Mus musculus Fcgr2 (Low affinity immunoglobulin gamma Fc region receptor II)

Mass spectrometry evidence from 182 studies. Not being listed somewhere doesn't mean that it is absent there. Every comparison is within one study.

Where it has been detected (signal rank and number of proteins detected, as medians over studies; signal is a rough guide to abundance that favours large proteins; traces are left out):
liver endothelial cells; rank 140 of 4100 (1 study)
spinal cord macrophages; rank 530 of 8400 (1 study)
cultured microglia; rank 540 of 7000 (1 study)
liver-recruited macrophages; rank 460 of 4600 (1 study)
peritoneal macrophages; rank 810 of 6800 (1 study)
bone marrow-derived dendritic cells (Mus musculus with Murine coronavirus); rank 580 of 2600 (1 study)
J774A.1 cells; rank 890 of 5900 (1 study)
microglia; rank 1000 of 6000 (9 studies, middle half 620 to 1500)
dorsal root ganglion macrophages; rank 700 of 1900 (1 study)
femur; rank 1300 of 6200 (1 study)
pelvis; rank 1400 of 6100 (1 study)
peritoneal exudate cells; rank 1300 of 4700 (1 study)
bone marrow; rank 1200 of 4400 (2 studies, 1000 to 1500)
subcutaneous white adipose tissue; rank 1500 of 6100 (3 studies, 900 to 1800)
bone marrow inflammatory monocytes; rank 1600 of 6700 (1 study)
bone marrow-derived macrophages; rank 1300 of 4300 (6 studies, 740 to 3400)
marginal zone B cells; rank 1400 of 4900 (1 study)
splenic marginal zone B cells; rank 1400 of 4900 (1 study)
cortex; rank 1700 of 6700 (1 study)
forearm bone; rank 1700 of 6400 (1 study)
BMA3.1A7 cells; rank 1600 of 5500 (1 study)
subcutaneous adipose tissue; rank 1700 of 6200 (2 studies, 1600 to 1800)
cecal submucosal edema; rank 970 of 2100 (1 study)
preosteoclasts; rank 1600 of 5600 (1 study)
large intestine; rank 1900 of 7300 (1 study)
bone marrow-derived dendritic cells; rank 1200 of 2900 (2 studies, 560 to 1800)
BV-2 cells; rank 1800 of 6000 (5 studies, 1400 to 3100)
kidney abscess (Mus musculus with Staphylococcus aureus); rank 1000 of 2100 (1 study)
hepatocytes; rank 1700 of 5300 (2 studies, 950 to 2400)
gonadal white adipocytes; rank 2100 of 7600 (1 study)
B cells; rank 1900 of 6000 (1 study)
AML cells; rank 1800 of 5600 (1 study)
liver; rank 1800 of 5100 (67 studies, middle half 1400 to 2300)
gonadal adipose tissue; rank 2100 of 6400 (1 study)
Hoxb8-derived neutrophils; rank 1600 of 3900 (1 study)
visceral adipose tissue; rank 2100 of 6400 (2 studies, 1900 to 2300)
splenic red pulp macrophages; rank 2100 of 6400 (1 study)
lineage-negative bone marrow cells; rank 1700 of 4000 (1 study)
peritoneal mast cells; rank 2000 of 4700 (1 study)
spleen; rank 2500 of 7500 (9 studies, middle half 2000 to 3600)
bone marrow monocytes; rank 1900 of 4100 (1 study)
epididymal white adipose tissue; rank 2300 of 6100 (2 studies, 2200 to 2400)
spleen B cells; rank 2300 of 5900 (2 studies, 2200 to 2400)
immortalized macrophages; rank 2200 of 4900 (1 study)
intestine; rank 2800 of 8000 (1 study)
bone marrow neutrophils; rank 2100 of 4100 (2 studies, 1600 to 2700)
brown adipose tissue; rank 3000 of 7900 (1 study)
RAW264.7 cells; rank 2100 of 3800 (2 studies, 1700 to 2500)
Hoxb8 progenitor cells; rank 2400 of 4800 (1 study)
activated B cells; rank 3200 of 7800 (2 studies, 2600 to 3700)
jejunum; rank 3200 of 7600 (2 studies, 1700 to 4700)
sciatic nerve; rank 3000 of 6700 (2 studies, 2700 to 3400)
blood myeloid cells; rank 2900 of 6000 (1 study)
calvaria; rank 2500 of 4600 (1 study)
immortalized bone marrow-derived macrophages; rank 2800 of 5100 (3 studies, 1500 to 2900)
lung neutrophils; rank 2600 of 4200 (1 study)
kidney; rank 3200 of 6300 (8 studies, middle half 3100 to 3400)
hematopoietic progenitor cells; rank 3300 of 6600 (1 study)
IMG microglial cells; rank 3700 of 7700 (2 studies, 3300 to 4100)
lung; rank 3400 of 6600 (5 studies, 1800 to 5100)
testis; rank 3900 of 8400 (1 study)
paw skin; rank 3600 of 6900 (2 studies, 2900 to 4200)
bone marrow pro/pre-B cells; rank 2800 of 4200 (1 study)
forebrain; rank 3800 of 7600 (1 study)
aorta; rank 3000 of 4600 (2 studies, 2900 to 3100)
Ba/F3 cells; rank 3200 of 4900 (1 study)
Hoxb8-derived macrophages; rank 3000 of 4300 (1 study)
blood progenitor cells; rank 4100 of 8300 (1 study)
ovary; rank 3800 of 6900 (2 studies, 3100 to 4500)
skeletal muscle; rank 4000 of 7500 (2 studies, 3600 to 4400)
thoracic aorta; rank 4100 of 7900 (1 study)
lung tumor; rank 3500 of 5500 (1 study)
small intestine; rank 4000 of 6900 (1 study)
colon; rank 4600 of 8800 (3 studies, 1500 to 4700)
leukemia stem cells; rank 3900 of 6100 (2 studies, 2000 to 5800)
kidney tubules; rank 4000 of 6100 (2 studies, 3500 to 4400)
neuroblastoma tumor; rank 4700 of 8200 (2 studies, 3900 to 5500)
mammary xenograft tumor (Homo sapiens with Mus musculus); rank 5100 of 8300 (1 study)
stomach; rank 4900 of 7700 (3 studies, 2500 to 5500)
pancreas; rank 5300 of 7900 (1 study)
brain; rank 7400 of 11000 (1 study)

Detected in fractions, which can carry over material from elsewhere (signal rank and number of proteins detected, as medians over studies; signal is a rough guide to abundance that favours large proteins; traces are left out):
M1 myeloid leukemia cells, cell surface; rank 56 of 800 (1 study)
bone marrow-derived macrophages, phagosomes; rank 200 of 2100 (1 study)
splenic dendritic cells, plasma membrane; rank 220 of 1400 (1 study)
bone marrow, membranes; rank 1500 of 8500 (1 study)

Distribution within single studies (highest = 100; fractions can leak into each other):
cultured microglia 100, microglia 15, BV-2 cells 13
liver 100, kidney 57, brain 28
subcutaneous white adipose tissue 100, liver 78, bone marrow 42, large intestine 37, down to brain 6
paw skin 100, sciatic nerve 82, dorsal root ganglion 28

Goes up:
anti-CD40 (40 h) vs naive, in B cells purified from lymph nodes of adult C57BL/6 mice: 2.2x (n=3)
anti-IgM (40 h) vs naive, in B cells purified from lymph nodes of adult C57BL/6 mice: 1.8x (n=3)
quizartinib (24 h) vs untreated, in mouse Ba/F3 cells expressing FLT3-ITD with the insertion in the juxtamembrane domain: 2x (n=4)
leukemia with heterozygous mutant IL7R vs control pro/pre-B cells, in sorted CD45-intermediate B220-intermediate IgM-negative pro- and pre-B cell precursors from bone marrow of mice: 2.7x (n=3)
DSS colitis vs untreated, in FFPE colon tissue of mice: 3.1x (n=3)
lysolecithin lesion at 14 dpi vs no injection, in corpus callosum of mice: quantified only in 14 dpi (n=5)
treated vs untreated, in distal colon of mice: 5.7x (n=8)
spared nerve injury vs sham, 10 days after surgery, in L3-5 dorsal root ganglia of 12-week-old female mice: 1.9x (n=6)
spared nerve injury vs sham, 14 days after surgery, in L3-5 dorsal root ganglia of 4-week-old female mice: 1.7x (n=5)
Hpb infection (day 14) vs naive, in mast cell ST2 cKO mice, in duodenum of adult MCPT5Cre x ST2f/f mast cell ST2 conditional knockout mice: 3.6x (n=4)
medium from Atg7 knockout adipocytes vs medium from wild type adipocytes, both on high-fat diet, in medium conditioned for 24 h by gonadal white adipose tissue adipocytes from high-fat-diet-fed mice: 1.6x (n=4)
day 4 neutrophils vs day 0 progenitors, control cells, in neutrophils differentiated from mouse Hoxb8 cells for 4 days vs mouse Hoxb8 cell-derived progenitors, before differentiation: 1.8x (n=3)
Kdm5b knockout pool vs wild type, in immortalized adult-derived mouse microglial (IMG) cells: 1.9x (n=3)
interleukin-4 (24 h) vs untreated, in wild type cells, in immortalized adult-derived mouse microglial (IMG) cells: 3.2x (n=3)
LPS (24 h) vs untreated, in wild type cells, in immortalized adult-derived mouse microglial (IMG) cells: 3.8x (n=3)
interleukin-4 (24 h) vs untreated, in Kdm5b knockout cells, in immortalized adult-derived mouse microglial (IMG) cells: 2.2x (n=3)
LPS (24 h) vs untreated, in Kdm5b knockout cells, in immortalized adult-derived mouse microglial (IMG) cells: 3.1x (n=3)
LPS (6 h) vs untreated, in immortalised bone marrow-derived macrophages (iBMDM) from mice, control sgRNA: 2x (n=4)
LPS (12 h) vs untreated, in immortalised bone marrow-derived macrophages (iBMDM) from mice, control sgRNA: 2.8x (n=4)
LPS (24 h) vs untreated, in immortalized mouse macrophages (wild type): 1.9x (n=3)
Mycobacterium tuberculosis infection (MOI 5, 24 h) vs uninfected, in J774.2 mouse macrophage cells: 1.6x (n=3)
4 weeks vs 1 week of age, in kidney of C57BL/6J mice: 6.4x (n=10)
liver-specific Uox knockout vs control, in kidney of mice with hepatocyte-specific Uox deletion and control mice: 1.6x (n=6)
C26 tumour-bearing cachexia vs PBS control, both vehicle-treated, in liver of adult male CD2F1 mice: 2.2x (n=4)
bleomycin (21 days) vs PBS, in wild type, in lung of adult C57BL/6J mice: 2.7x (n=3)
Neisseria OMVs (50 µg/mL, 24 h) vs PBS, in mouse macrophages in culture: 6x (n=3)
CpG vs mock, in MutuDC dendritic cell line from mouse: 2.5x (n=3)
bafilomycin A1 vs mock, in MutuDC dendritic cell line from mouse: 2.2x (n=3)
14-week-old vs 4-week-old females, in paw skin (dermis and epidermis) of C57BL/6J mice: 2.4x (n=4)
treated vs untreated, in proximal colon of mice: 3.5x (n=8)
IFN-γ and LPS (24 h) vs untreated, in mouse RAW264.7 macrophage cell line: 2.2x (n=3, technical repeats)
LPS vs untreated, in ROSA control knockout cells, in RAW264.7-Dox-Cas9 mouse macrophage cells with Cas9 induced by doxycycline: 1.9x (n=3)
Pkp2 conditional knockout vs control, in right ventricle of mice: 1.5x (n=5)
imiquimod with vehicle gel vs vehicle gel only, in back skin of adult mice: 2.7x (n=6)
4 weeks vs 1 week of age, in spleen of C57BL/6J mice: 2.4x (n=10)
smooth muscle-specific LRP1 knockout vs wild type, in superior mesenteric artery of 14-week-old mice: 2.6x (n=4)

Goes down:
anti-CD40 + IL-4 (40 h) vs naive, in B cells purified from lymph nodes of adult C57BL/6 mice: 2.7x (n=3)
anti-IgM + anti-CD40 + IL-4 (40 h) vs naive, in B cells purified from lymph nodes of adult C57BL/6 mice: 4.1x (n=3)
anti-IgM + IL-4 (40 h) vs naive, in B cells purified from lymph nodes of adult C57BL/6 mice: 4.2x (n=3)
GATA-2 -77 enhancer mutant vs wild type, in FACS-sorted blood progenitor cells from mice: 2.3x (n=3)
HPRT1 DsiRNA lipid nanoparticles vs no lipid nanoparticles, LDLR knockout, in liver of mice: 2.5x (n=3)
hepatocyte-specific Atg7 knockout vs control, in cytoplasmic fraction of livers from 3-month-old C57BL/6 mice: 2x
Ndufs4 knockout vs non-targeting control, in allograft tumors of mouse melanoma cells grown in C57BL/6 mice: 1.5x (n=4)
24 h 2D culture of primary hepatocytes vs whole liver, in primary hepatocytes isolated from liver of adult male C57BL/6NTac mice and 2D-cultured vs liver of adult male C57BL/6NTac mice: 11x (n=8)

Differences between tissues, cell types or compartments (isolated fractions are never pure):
FnBPA5-positive vs FnBPA5-negative regions, in Salmonella-infected cecal mucosa of adult C57BL/6 mice, laser-capture microdissected, day 3 after infection: 3.2x higher (n=4)
kidney vs liver, ZT10, in Mus musculus nuclear extract: quantified only in Liver ZT10 (n=3)
abscess vs cortex, 4 days post infection, in Mus musculus: quantified only in Abscess 4 dpi (n=3)
liver vs brain, in Mus musculus: 3.5x higher (n=2)
lung vs kidney, in Mus musculus: quantified only in lung (n=3)